# STARD10 (StAR related lipid transfer domain containing 10) in Sus scrofa

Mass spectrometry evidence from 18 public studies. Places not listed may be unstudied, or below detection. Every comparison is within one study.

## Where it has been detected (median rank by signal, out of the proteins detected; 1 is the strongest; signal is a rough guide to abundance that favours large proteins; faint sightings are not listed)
pancreas | #720 of 6500 (2 studies, 550 to 900)
duodenum | #650 of 3500 (1 study)
IPEC-J2 cells | #500 of 2000 (1 study)
stomach pylorus | #650 of 3000 (1 study)
liver | #760 of 3700 (2 studies, 680 to 840)
IPEC-J2 cells (Sus scrofa with Salmonella enterica) | #570 of 2100 (1 study)
stomach fundus | #690 of 2400 (1 study)
pancreatic ductal organoids | #1300 of 8300 (1 study)
distal colon | #960 of 3200 (1 study)
cecum | #1300 of 3500 (1 study)
kidney | #1300 of 3300 (1 study)
vocal fold | #960 of 1600 (1 study)
ileum | #1500 of 3300 (1 study)
pituitary gland | #2600 of 6400 (1 study)
lung | #2400 of 4600 (1 study)
endometrium | #2600 of 5100 (1 study)
longissimus dorsi muscle | #3200 of 5100 (1 study)
anterior pituitary cells | #4100 of 6400 (1 study)
lung | #4300 of 6100 (1 study)

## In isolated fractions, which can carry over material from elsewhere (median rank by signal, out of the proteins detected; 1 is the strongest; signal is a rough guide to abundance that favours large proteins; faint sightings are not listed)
liver, microsomes | #220 of 1800 (1 study)
liver, cytosol | #280 of 1300 (1 study)
seminal plasma, extracellular vesicles | #440 of 1700 (2 studies, 430 to 450)
kidney, cytosol | #470 of 1600 (1 study)

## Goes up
6 months vs 0 months old, large-body Lijiang pigs — longissimus dorsi muscle of large-body Lijiang pigs — 3.6-fold (n=3)
6 months vs 0 months old, small-body Lijiang pigs — longissimus dorsi muscle of small-body Lijiang pigs — 6.2-fold (n=3)